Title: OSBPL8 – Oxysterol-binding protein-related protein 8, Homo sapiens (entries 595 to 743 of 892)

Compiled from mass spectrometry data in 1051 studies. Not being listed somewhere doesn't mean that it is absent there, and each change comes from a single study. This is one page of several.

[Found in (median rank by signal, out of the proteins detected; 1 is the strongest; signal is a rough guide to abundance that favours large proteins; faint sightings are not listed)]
  MDA-MB-415 cells: #2800 of 4000 (1 study)
  colon mucosa: #3100 of 4900 (1 study)
  thoracic aorta: #3700 of 6800 (1 study)
  Burkitt lymphoma tumor: #3100 of 4900 (1 study)
  bronchoalveolar lavage fluid: #3000 of 4600 (1 study)
  hepatocytes: #3200 of 5200 (2 studies, 3200 to 3300)
  lung adenocarcinoma cells: #3800 of 7100 (2 studies, 1900 to 5700)
  LNCaP AI cells: #3700 of 6700 (1 study)
  A1847 cells: #3000 of 4400 (1 study)
  lung tumor: #3700 of 6600 (3 studies, 2100 to 4400)
  patient-derived tumoroids: #3700 of 6600 (1 study)
  CaOV3 cells: #3200 of 5000 (1 study)
  liver: #3300 of 5300 (9 studies, middle half 1600 to 3500)
  IMR-90 cells: #4000 of 7500 (1 study)
  LPS141 cells: #3800 of 6600 (1 study)
  A375R cells: #3700 of 5600 (1 study)
  CA1 region of hippocampus: #3700 of 5300 (1 study)
  SK-MEL-2 cells: #4200 of 6600 (1 study)
  left ventricle: #4100 of 6100 (2 studies, 3200 to 4900)
  colon goblet cells: #4300 of 6800 (1 study)
  jejunal enteroids: #4300 of 6700 (1 study)
  choroid plexus organoids: #4400 of 6300 (1 study)

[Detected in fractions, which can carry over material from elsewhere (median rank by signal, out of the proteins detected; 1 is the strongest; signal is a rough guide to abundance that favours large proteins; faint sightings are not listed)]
  HEK293T cells, SEC61b-positive ER membrane vesicles: #120 of 1700 (1 study)
  HEK293T cells, REEP5-positive ER membrane vesicles: #200 of 3700 (1 study)
  Ewing sarcoma xenograft tumors, plasma membrane (Homo sapiens with Mus musculus): #150 of 1800 (1 study)
  lung adenocarcinoma cell lines, membranes: #180 of 2200 (1 study)
  MM.1S cells, cell surface: #240 of 2900 (1 study)
  NB-EBC1 cells, plasma membrane: #350 of 5000 (1 study)
  retinal pigment epithelium, mitochondria-enriched fraction: #330 of 4100 (1 study)
  plasma cells, cell surface: #370 of 3500 (1 study)
  P493-6 cells, membranes: #380 of 2700 (1 study)
  SHEP21N cells, membranes: #420 of 3200 (1 study)
  HCT116 cells, membranes: #440 of 3100 (2 studies, 280 to 610)
  fetal cortex cerebroids, insoluble extracellular matrix fraction: #400 of 2500 (1 study)
  iPSC-derived cortical neurons, insoluble fraction: #460 of 3200 (1 study)
  fibroblasts, organelles: #660 of 6700 (1 study)
  fibroblasts, organelles (Homo sapiens with Murine respirovirus): #680 of 6700 (1 study)
  angular gyrus, sarkosyl-insoluble fraction: #760 of 7500 (1 study)
  AMO-1 cells, cell surface: #500 of 3000 (2 studies, 230 to 780)
  rhabdomyosarcoma cells, membranes: #640 of 4500 (1 study)
  RPE1 cells, chromatin: #680 of 4600 (1 study)
  MOLM-13 cells, mitochondria: #460 of 2100 (1 study)
  Jurkat cells, SMA-resistant membranes: #400 of 1500 (1 study)
  A549 cells, early endosomes (Homo sapiens with Influenza A virus): #900 of 7400 (1 study)
  adipocytes, mitochondria: #480 of 2000 (1 study)
  metastatic melanoma tissue, extracellular vesicles: #840 of 6000 (1 study)
  NLF cells, plasma membrane: #720 of 4300 (1 study)
  glioblastoma cells, mitochondria-associated membranes: #960 of 7500 (1 study)
  MRC-5 cells, membranes: #600 of 2800 (1 study)
  HCT116 cells, mitochondria: #590 of 2700 (1 study)
  SK-N-BE(2)-C cells, plasma membrane: #800 of 4900 (1 study)
  Huh7 cells, cytoplasm: #870 of 5700 (1 study)
  NBL-S cells, plasma membrane: #800 of 4800 (1 study)
  naive pluripotent stem cells, chromatin: #870 of 5600 (1 study)
  neuroblastoma xenograft, plasma membrane: #770 of 4300 (1 study)
  HEK293 cells, mitochondria: #700 of 3400 (5 studies, 390 to 1400)
  NGP cells, plasma membrane: #940 of 5500 (1 study)
  fibroblasts, nucleus (Homo sapiens with Murine respirovirus): #1000 of 6600 (1 study)
  fibroblasts, nucleus: #1000 of 6600 (1 study)
  HCT116 cells, nucleus: #770 of 3700 (2 studies, 760 to 790)
  SH-SY5Y cells, plasma membrane: #880 of 4600 (1 study)
  PC-3 cells, membranes: #980 of 4600 (1 study)
  cerebral cortex, synaptoneurosomes: #1100 of 5400 (1 study)
  SH-SY5Y cells, mitochondria: #830 of 3000 (1 study)
  myoblasts, membranes: #860 of 3000 (1 study)
  A549 cells, late endosomes (Homo sapiens with Influenza A virus): #1400 of 7200 (1 study)
  HEK293T cells, microsomes: #1400 of 6400 (1 study)
  MDA-MB-231 cells, membranes: #1200 of 4300 (1 study)
  K562 cells, NP-40-soluble fraction: #1300 of 5400 (1 study)
  engineered vascular tissue, soluble extract: #1800 of 8100 (1 study)
  engineered vascular tissue, ECM-enriched extract (guanidine): #1700 of 7800 (1 study)
  cerebral cortex, microvessels: #1600 of 6100 (1 study)

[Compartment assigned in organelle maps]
  endoplasmic reticulum: Flp-In 293 cells, MRC-5 cells, HFFF2 cells, U2OS cells, liver, HEK293 cells, SGBS adipocytes, THP-1 cells, iNeurons, CFBE41o- cells, A549 cells

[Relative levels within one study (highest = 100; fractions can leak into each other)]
  hCMEC/D3 cells crude membranes 100, hCMEC/D3 cells plasma membrane 73, HBMEC/ciB cells crude membranes 53, HBMEC/ciB cells plasma membrane 44
  HCC1419 cells 100, MCF7 cells 72, HCC38 cells 69, HCC1143 cells 65, down to BT-20 cells 41
  hepatic stellate cells 100, Kupffer cells 38, liver sinusoidal endothelial cells 14, hepatocytes 7
  foreskin fibroblasts 100, embryoid bodies 71, induced pluripotent stem cells 54
  RKO cells 100, HT-29 cells 48, induced pluripotent stem cells 41
  SUP-B15 cells cell surface 100, KOPN-8 cells cell surface 89, TOM-1 cells cell surface 51, EBV B lymphoblastoid cells cell surface 44, down to BV-173 cells cell surface 22
  HEL92.1.7 cells 100, ML-2 cells 95, SET-2 cells 93, NB4 cells 73, down to MM1 cells 28
  SK-MEL-1 cells 100, SK-MEL-3 cells 69, SH-4 cells 53, G-361 cells 44, down to A375 cells 23
  foreskin fibroblasts 100, 2102Ep cells 99, embryonic stem cells 31
  Jurkat cells 100, SK-N-AS cells 76, CAL-33 cells 51, HEK293T cells 47
  HCT116 cells 100, RPE1 cells 67, HEK293T cells 45, U2OS cells 37
  A431 cells 100, Jurkat cells 80, K562 cells 77, SK-MEL-147 cells 64, down to BLM cells 42
  PANC-1 cells 100, Panc 10.05 cells 74, HPAC cells 71, MIA PaCa-2 cells 51, down to SW1990 cells 36
  RKO cells 100, LNCaP cells 31, Jurkat cells 29, K562 cells 22, down to U2OS cells 10
  fractions of HEK293T cells: REEP5-positive ER membrane vesicles 100, microsomes 10, whole 4
  fractions of HEK293T cells: SEC61b-positive ER membrane vesicles 100, microsomes 19, whole 8

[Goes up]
  22Rv1 prostate cancer cells vs benign RWPE-1 cells, both in MEM — human 22Rv1 prostate cancer cells vs human RWPE-1 benign prostate epithelial cells — 2.4× (n=3)
  neurons vs neural progenitor cells — cortical neurons differentiated from human induced pluripotent stem cells vs neural progenitor cells differentiated from human induced pluripotent stem cells — 2× (n=6)
  cortical organoids (IDMA medium) vs undifferentiated iPSCs — 10-week cortical organoids differentiated from human induced pluripotent stem cells vs human induced pluripotent stem cells (UCLiOO017-A-1 line) — 2.6× (n=3)
  cortical organoids (BrainPhys medium) vs undifferentiated iPSCs — 10-week cortical organoids differentiated from human induced pluripotent stem cells vs human induced pluripotent stem cells (UCLiOO017-A-1 line) — 3.6× (n=3)
  Torin plus ATR inhibitor vs Torin alone — cultured human cells (FamC set) — 1.5× (n=4)
  Torin plus ATR inhibitor vs Torin alone — cultured human cells (FamB set) — 1.5× (n=4)
  FBL knockdown vs scrambled control, 96 h — cultured human cells — 1.5× (n=3)
  cAmbly vs untreated — human SH-SY5Y cells differentiated into sensory-like neurons — 2.8× (n=5)
  gefitinib-resistant HCC827/GR vs parental HCC827 — human HCC827 lung adenocarcinoma cells — 2× (n=3)
  CSC-enriched spheroids in serum-free 3D culture vs adherent parental cells in serum-containing medium — human HCT116 colorectal cancer cells — 2.2× (n=3)
  replicative senescent vs proliferative — NP-40-soluble fraction of human IMR90 lung fibroblasts — 1.6× (n=4)
  Ngn2-induced neurons (18 days) vs hiPSCs — human hiPSC-derived Ngn2-induced neurons vs human hiPSCs — 4.2× (n=2)
  differentiation time point 10 vs time point 1 — human iPSC-derived NGN2-induced glutamatergic neurons — 4.5× (n=2)
  day 6 vs day 0 of neuronal differentiation — H9 human embryonic stem cells differentiating into induced neurons by NGN2 induction — 1.5× (n=2)
  day 8 vs day 0 of neuronal differentiation — H9 human embryonic stem cells differentiating into induced neurons by NGN2 induction — 1.5× (n=2)
  day 10 vs day 0 of neuronal differentiation — H9 human embryonic stem cells differentiating into induced neurons by NGN2 induction — 2.2× (n=2)
  day 12 vs day 0 of neuronal differentiation — H9 human embryonic stem cells differentiating into induced neurons by NGN2 induction — 2.8× (n=2)
  9 days of differentiation vs undifferentiated iPSCs — human iPSC-derived NGN2-induced glial-free excitatory neurons (igNeurons) differentiated from iPSCs — 3.7× (n=3)
  day 40 neurons vs undifferentiated iPSCs — human iPSC-derived NGN2-induced glial-free excitatory neurons (igNeurons) differentiated from iPSCs — 1.8× (n=3)
  day 7 of neuronal induction vs undifferentiated iPSCs — human iPSC-derived cells carrying doxycycline-inducible NGN2, cultured feeder-free — 2.8× (n=3)
  day 14 of neuronal induction vs undifferentiated iPSCs — human iPSC-derived cells carrying doxycycline-inducible NGN2, cultured feeder-free — 2.4× (n=3)
  aneurysm tissue without thrombus vs control aorta — infrarenal abdominal aorta tissue from human adults — 2.7× (n=5)
  JC polyomavirus infection (day 28) vs mock infection — small extracellular vesicles from the supernatant of human iPSC-derived astrocytes — 1.8× (n=4)
  day 3 of neuronal differentiation vs undifferentiated iPSCs — human KOLF2.1J iPSCs differentiated into neurons in culture — 1.8× (n=5)
  day 7 of neuronal differentiation vs undifferentiated iPSCs — human KOLF2.1J iPSCs differentiated into neurons in culture — 5× (n=5)
  day 10 of neuronal differentiation vs undifferentiated iPSCs — human KOLF2.1J iPSCs differentiated into neurons in culture — 3.6× (n=5)
  day 14 of neuronal differentiation vs undifferentiated iPSCs — human KOLF2.1J iPSCs differentiated into neurons in culture — 3.7× (n=5); this study has 2 more such comparisons
  day 5 vs day 0 of doxycycline-induced NGN3 differentiation — human NGN3-inducible iPSC-derived neurons (NGN3m line) differentiated in culture — 3.1× (n=3)
  day 5 vs day 3 of doxycycline-induced NGN3 differentiation — human NGN3-inducible iPSC-derived neurons (NGN3m line) differentiated in culture — 2.4× (n=3)
  day 4 of differentiation vs day 0 iPSCs — human Ff-I01 iPSCs differentiated into hepatocyte-like cells in 2D culture — 1.5× (n=2)
  day 7 of differentiation vs day 0 iPSCs — human Ff-I01 iPSCs differentiated into hepatocyte-like cells in 2D culture — 1.8× (n=3)
  day 9 of differentiation vs day 0 iPSCs — human Ff-I01 iPSCs differentiated into hepatocyte-like cells in 2D culture — 1.5× (n=3)
  day 11 of differentiation vs day 0 iPSCs — human Ff-I01 iPSCs differentiated into hepatocyte-like cells in 2D culture — 1.4× (n=3); this study has 3 more such comparisons
  aortic valve stenosis vs mitral valve regurgitation — left ventricular myocardial tissue of human adults — 2.5× (n=17)
  hepatocellular carcinoma tumor vs adjacent non-tumorous liver — immune cell-depleted cell pellets (tumor, hepatocyte and stromal cells) from liver tissue of patients with hepatocellular carcinoma — 1.9× (n=29)
  LNCaP prostate cancer cells vs benign RWPE-1 cells, both in MEM — human LNCaP prostate cancer cells vs human RWPE-1 benign prostate epithelial cells — 2.1× (n=3)
  day 15 of differentiation vs day 0, wild type — human LUHMES cells differentiated towards neurons in culture — 4.1× (n=3)
  TGF-β1 (10 days) vs untreated — human MCF10A cells — 1.3× (n=2)
  co-culture with neural progenitor cells vs spheroids alone — human MCF-7 breast cancer cells FACS-sorted from 3D spheroids — 1.6× (n=4)
  CAF-induced MDSC vs immature dendritic cells — monocyte-derived myeloid cells from healthy human blood donors — 2.2× (n=3)
  day 21 neural stem cells vs day 0 iPSCs — 3D neural stem cell spheroids derived from human SBAD2 iPSCs by neural induction vs human SBAD2 induced pluripotent stem cells — 1.6× (n=5)
  PC3 prostate cancer cells vs benign RWPE-1 cells, both in MEM — human PC3 prostate cancer cells vs human RWPE-1 benign prostate epithelial cells — 1.6× (n=3)
  retinoic acid (7 days) vs vehicle — human SH-SY5Y neuroblastoma cells — 1.6× (n=3)
  retinoic acid in 10% FBS for 6 days vs undifferentiated — human SH-SY5Y neuroblastoma cells — 5.8× (n=3)
  retinoic acid then retinoic acid plus TPA in 10% FBS for 6 days vs undifferentiated — human SH-SY5Y neuroblastoma cells — 3.2× (n=3)
  retinoic acid in 3% FBS for 6 days vs undifferentiated — human SH-SY5Y neuroblastoma cells — 3.3× (n=3)
  8 days vs 0 min of differentiation — human pluripotent stem cells differentiating into cerebral organoids — 1.4× (n=4)
  FB23-2 (8 µM, 24 h) vs DMSO — patient-derived SU-DIPGXIII diffuse midline glioma cells — 1.6× (n=3)
  PMA-differentiated M0 macrophages vs undifferentiated THP-1 monocytes — PMA-differentiated human THP-1 macrophages vs human THP-1 cells — 1.8× (n=3)
  prostratin vs untreated — human U1 promonocytic cells latently infected with HIV-1 — 1.3× (n=3)
  H2O2 (5 min) vs untreated — chromatin fraction of human U2OS cells — 1.6× (n=4)

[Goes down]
  EBV infection (4 days) vs uninfected — primary B cells isolated from human peripheral blood and cultured — 1.3× (n=3)
  EBV infection (7 days) vs uninfected — primary B cells isolated from human peripheral blood and cultured — 1.4× (n=3)
  EBV infection (14 days) vs uninfected — primary B cells isolated from human peripheral blood and cultured — 1.4× (n=3)
  EBV infection (28 days) vs uninfected — primary B cells isolated from human peripheral blood and cultured — 2× (n=3)
  novel reassortant OROV infection vs mock — brain organoids derived from human induced pluripotent stem cells — 1.6× (n=3)
  30 days of differentiation vs undifferentiated stem cells — human neocortex-derived neuroepithelial stem cell cultures — 1.8× (n=3)
  60 days of differentiation vs undifferentiated stem cells — human neocortex-derived neuroepithelial stem cell cultures — 2.3× (n=3)
  90 days of differentiation vs undifferentiated stem cells — human neocortex-derived neuroepithelial stem cell cultures — 2.9× (n=3)
  120 days of differentiation vs undifferentiated stem cells — human neocortex-derived neuroepithelial stem cell cultures — 2.2× (n=2)